# Shoot versus root proteome in untreated 5-day-old barley seedlings (1 to 181 of 725)

Shoots and roots were taken from five-day-old barley (Hordeum vulgare, cultivar Golden Promise) seedlings grown on plain agar under a light-dark cycle, without magnetic field exposure. Comparing the two organs shows how protein content divides between the photosynthetic shoot and the non-photosynthetic root at this early stage. Proteins were quantified by label-free shotgun mass spectrometry.

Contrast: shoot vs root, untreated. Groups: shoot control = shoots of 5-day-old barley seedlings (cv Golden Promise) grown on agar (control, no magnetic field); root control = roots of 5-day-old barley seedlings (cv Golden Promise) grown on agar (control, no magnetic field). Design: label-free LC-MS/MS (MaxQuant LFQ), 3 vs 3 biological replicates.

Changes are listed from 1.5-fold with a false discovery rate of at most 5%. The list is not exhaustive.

Of 1664 proteins compared, 331 were higher and 394 lower in “shoot control” than in “root control”.

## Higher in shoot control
M0Z065 (Uncharacterized protein): 37x; F2CS83 (Sedoheptulose-1,7-bisphosphatase, chloroplastic): 30x; A0A287F5Q4 (Uncharacterized protein): 29x; A0A287DV89 (Uncharacterized protein): 28x; M0YPY5 (Ferredoxin--NADP reductase, chloroplastic): 24x; A0A287HWS1 (Uncharacterized protein): 23x; F2D714 (Glyceraldehyde-3-phosphate dehydrogenase): 21x; F2CYR6 (Predicted protein): 21x; F2ELD1 (Fructose-bisphosphate aldolase): 20x; F2CRK1 (33 kDa subunit of oxygen evolving system of photosystem II): 19x; A0A287EKB5 (Uncharacterized protein): 18x; M0YJN2 (Uncharacterized protein): 18x; A0A287KUJ5 (Uncharacterized protein): 17x; A0A287NMP7 (Ribulose bisphosphate carboxylase/oxygenase activase, chloroplastic): 17x; M0UVJ7 (Uncharacterized protein): 16x; F2D3J2 (Ribulose bisphosphate carboxylase small chain): 16x; A0A287P2Y9 (Uncharacterized protein): 16x; A0A287HTA9 (Chlorophyll a-b binding protein, chloroplastic): 15x; A0A287I5I5 (Uncharacterized protein): 15x; A0A287V7W1 (Uncharacterized protein): 15x.
EFTS (Elongation factor Ts, mitochondrial): 15x; A0A287U748 (Elongation factor Tu): 14x; F2CWY5 (Chlorophyll a-b binding protein, chloroplastic): 14x; psbD (Photosystem II D2 protein): 14x; F2D6R8 (Fructose-bisphosphate aldolase): 14x; F2DLH9 (Large ribosomal subunit protein uL3c): 14x; F2CU13 (Predicted protein): 14x; M0WI23 (Uncharacterized protein): 14x; psbC (Photosystem II CP43 reaction center protein): 14x; LOC123401542 (Geranylgeranyl diphosphate reductase, chloroplastic): 14x; psbB (Photosystem II CP47 reaction center protein): 14x; A0A287P0D0 (Uncharacterized protein): 14x; A0A287WM51 (Chlorophyll a-b binding protein, chloroplastic): 13x; F2CWJ3 (Glyceraldehyde-3-phosphate dehydrogenase): 13x; A0A287I4I9 ((S)-2-hydroxy-acid oxidase): 13x; psbA (Photosystem II protein D1): 12x; LOC123411665 (Plastocyanin): 12x; M0Z4I5 (Uncharacterized protein): 12x; A0A287PG13 (Uncharacterized protein): 11x; F2E1T0 (Large ribosomal subunit protein uL5c): 11x.
rbcL (Ribulose bisphosphate carboxylase large chain): 11x; F2CQK2 (NADPH-protochlorophyllide oxidoreductase): 11x; atpB (ATP synthase subunit beta, chloroplastic): 11x; A0A287PRJ1 (Uncharacterized protein): 11x; A0A287X9F8 (Uncharacterized protein): 11x.

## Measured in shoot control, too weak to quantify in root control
A0A2R9IMA9 (Uncharacterized protein): 3/3 replicates; F2EJP2 (Photosystem I reaction center subunit II, chloroplastic): 3/3 replicates; A0A287HT18 (Chlorophyll a-b binding protein, chloroplastic): 3/3 replicates; A0A287L8S5 (Uncharacterized protein): 3/3 replicates; F2CT51 (Ribulose bisphosphate carboxylase small chain): 3/3 replicates; A0A287Y0G3 (Uncharacterized protein): 3/3 replicates; A0A287QAQ1 (NAD-dependent epimerase/dehydratase domain-containing protein): 3/3 replicates; A0A287I4H5 (Uncharacterized protein): 3/3 replicates; F2E7Y9 (Large ribosomal subunit protein uL18c): 3/3 replicates; rpl14 (50S ribosomal protein L14, chloroplastic): 3/3 replicates; M0UKZ3 (Uncharacterized protein): 3/3 replicates; F2CQR8 (Chlorophyll a-b binding protein, chloroplastic): 3/3 replicates; A0A287GYR4 (Uncharacterized protein): 3/3 replicates; F2CXZ9 (Ribosomal protein S7): 3/3 replicates; F2D135 (Predicted protein): 3/3 replicates; A0A287TN02 (Uncharacterized protein): 3/3 replicates; A0A287VYX4 (Uncharacterized protein): 3/3 replicates.
A0A287XW13 (Uncharacterized protein): 3/3 replicates; LOC123397171 (Dirigent protein): 3/3 replicates; A0A287JMX7 (Uncharacterized protein): 3/3 replicates; F2E1V9 (Predicted protein): 3/3 replicates; A0A287WPK6 (Uncharacterized protein): 3/3 replicates; A0A287JMU8 (NADPH-protochlorophyllide oxidoreductase): 3/3 replicates; F2CSC0 (Photosystem II 10 kDa polypeptide, chloroplastic): 3/3 replicates; A0A287U0T7 (Uncharacterized protein): 3/3 replicates; A0A287P736 (Uncharacterized protein): 3/3 replicates; A0A287QAI4 (Uncharacterized protein): 3/3 replicates; A0A287SHI7 (Uncharacterized protein): 3/3 replicates; A0A287DUS3 (Uncharacterized protein): 3/3 replicates; F2DCE0 (malate dehydrogenase (NADP(+))): 3/3 replicates; A0A287U537 (ATP synthase subunit beta, chloroplastic): 3/3 replicates; A0A287EI89 (Uncharacterized protein): 3/3 replicates; M0X4B4 (Uncharacterized protein): 3/3 replicates; F2DA15 (Predicted protein): 3/3 replicates.
A0A287QC41 (Protoporphyrinogen oxidase): 3/3 replicates; A0A287NIL2 (Uncharacterized protein): 3/3 replicates; A0A287UN18 (Uncharacterized protein): 3/3 replicates; A0A287HR89 (Uncharacterized protein): 3/3 replicates; M0XR84 (Uncharacterized protein): 3/3 replicates; A0A287RLH3 (Uncharacterized protein): 3/3 replicates; A0A287NIG6 (Uncharacterized protein): 3/3 replicates; A0A287EKD4 (Uncharacterized protein): 3/3 replicates; F2D406 (Predicted protein): 3/3 replicates; F2D535 (Predicted protein): 3/3 replicates; F2CR92 (Predicted protein): 3/3 replicates; A0A287NC59 (Uncharacterized protein): 3/3 replicates.

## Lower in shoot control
M0XRA3 (Uncharacterized protein): 16x; LOC123425118 (glutathione transferase): 14x; M0XC59 (Uncharacterized protein): 12x; M0XLI1 (Peroxidase): 10x; F2D961 (Lipoxygenase): 9.9x; A0A287X1D2 (Uncharacterized protein): 9.6x; M0Z2U6 (Uncharacterized protein): 9x; M0YXC5 (Patatin): 9x.
F2DN26 (Predicted protein): 8.8x; M0UKI5 (Sucrose synthase): 8.7x; F2DST8 (Predicted protein): 8.4x; M0YC28 (Uncharacterized protein): 8x; M0Z1R8 (Uncharacterized protein): 7.9x; A0A287T3M0 (Uncharacterized protein): 7.7x; M0WUX2 (Peroxidase): 7.3x; A0A287W1Y8 (Patatin): 6.9x.
F2DV26 (Peroxidase): 6.8x; A0A287XRG5 (Peroxidase): 6.7x; A0A287HE12 (Peroxidase): 6.4x; M0VNN5 (Uncharacterized protein): 6.3x; LOC123441873 (chitinase): 6.1x; A0A287HU95 (Uncharacterized protein): 5.8x; F2CUA7 (hydroxycinnamoyl-CoA:5-hydroxyanthranilate N-hydroxycinnamoyltransferase): 5.7x; A0A287MXK7 (Tubulin beta chain): 5.4x.
F2CY41 (Phenylalanine ammonia-lyase): 5.4x; F2DGG0 (Peroxidase): 5.2x; A0A287TDC6 (Uncharacterized protein): 5.1x; M0YQK2 (Uncharacterized protein): 5.1x; M0WRG0 (Lipoxygenase): 4.5x; A0A287PZJ8 (Uncharacterized protein): 4.4x; LOC123445477 (Uncharacterized protein): 4.4x; A0A287FSX1 (Uncharacterized protein): 4.4x.
A0A287V560 (Uncharacterized protein): 4.3x; A0A287N1U5 (Lipoxygenase): 4.2x; F2E7V8 (cinnamyl-alcohol dehydrogenase): 4.1x; A0A287JL06 (Sulfotransferase): 4x; M0WVM3 (Lipoxygenase): 3.9x; F2ECQ4 (Peroxidase): 3.6x; M0XZZ4 (Glutamate decarboxylase): 3.6x; F2CRG8 (NADH:ubiquinone reductase (non-electrogenic)): 3.5x.
A0A287V7V8 (Uncharacterized protein): 3.5x; A0A287G9M8 (Uncharacterized protein): 3.4x; F2D6X8 (cinnamyl-alcohol dehydrogenase): 3.4x; A0A287KHA5 (Uncharacterized protein): 3.4x; A0A287WMR9 (Uncharacterized protein): 3.4x.

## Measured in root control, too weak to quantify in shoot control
A0A287MPQ0 (Uncharacterized protein): 3/3 replicates; M0Z8T3 (Uncharacterized protein): 3/3 replicates; A0A287X8K8 (40S ribosomal protein S24): 3/3 replicates; A0A287Q9B0 (Uncharacterized protein): 3/3 replicates; A0A287SXS8 (Patatin): 3/3 replicates; F2E0N6 (NAD(P)H dehydrogenase (quinone)): 3/3 replicates; A0A287EFV7 (Uncharacterized protein): 3/3 replicates; M0Z5T8 (Uncharacterized protein): 3/3 replicates; A0A287FRR3 (Uncharacterized protein): 3/3 replicates; A0A287DVN5 (Uncharacterized protein): 3/3 replicates; PR-17d (PR17d): 3/3 replicates; M0XLI5 (Uncharacterized protein): 3/3 replicates; F2CQI1 (Aspergillus nuclease S1): 3/3 replicates; A0A287P420 (Uncharacterized protein): 3/3 replicates; A0A287X7Y0 (Uncharacterized protein): 3/3 replicates; F2DT62 (Predicted protein): 3/3 replicates; M0WRY8 (Purple acid phosphatase): 3/3 replicates; A0A287VH67 (Uncharacterized protein): 3/3 replicates; A0A287KGB3 (Uncharacterized protein): 3/3 replicates; F2CZ51 (Predicted protein): 3/3 replicates; F2DMD8 (12-oxophytodienoic acid reductase 2): 3/3 replicates; A0A287GRJ4 (Uncharacterized protein): 3/3 replicates.
A0A287HBD1 (Uncharacterized protein): 3/3 replicates; A0A287H8Z0 (Uncharacterized protein): 3/3 replicates; A0A287G108 (Peroxidase): 3/3 replicates; F2D484 (Predicted protein): 3/3 replicates; M0VK96 (Uncharacterized protein): 3/3 replicates; A0A287L9K9 (Uncharacterized protein): 3/3 replicates; A0A287LM47 (Uncharacterized protein): 3/3 replicates; A0A287RU36 (Uncharacterized protein): 3/3 replicates; A0A287RLT4 (Uncharacterized protein): 3/3 replicates; F2CPX8 (Glutathione peroxidase): 3/3 replicates; A0A287GPB7 (Uncharacterized protein): 3/3 replicates; A0A287N0S4 (Uncharacterized protein): 3/3 replicates; F2DP54 (Peroxidase): 3/3 replicates; A0A287N0Q9 (Uncharacterized protein): 3/3 replicates; A0A287M3A9 (Uncharacterized protein): 3/3 replicates; A0A287SAB3 (Uncharacterized protein): 3/3 replicates; M0Z4W3 (Uncharacterized protein): 3/3 replicates; F2DTT5 (L-gulonolactone oxidase): 3/3 replicates; LOC123432479 (Predicted protein): 3/3 replicates; M0WV56 (Annexin): 3/3 replicates; A0A287PFN5 (Uncharacterized protein): 3/3 replicates; A0A287H538 (Dirigent protein): 3/3 replicates.
A0A287MHW4 (Uncharacterized protein): 3/3 replicates.

Proteins higher in shoots are dominated by photosynthesis: sedoheptulose-1,7-bisphosphatase, ferredoxin-NADP reductase, Rubisco small chain and activase, chlorophyll a-b binding proteins and photosystem II core subunits, plus plastid ribosomal proteins. Proteins higher in roots include many class III peroxidases, chitinases, patatins, lipoxygenases, phenylalanine ammonia-lyase and sucrose synthase, which fits cell-wall building, defence and sink metabolism in roots. A large share of the changing barley entries are uncharacterized proteins, so their function cannot be read from the annotation.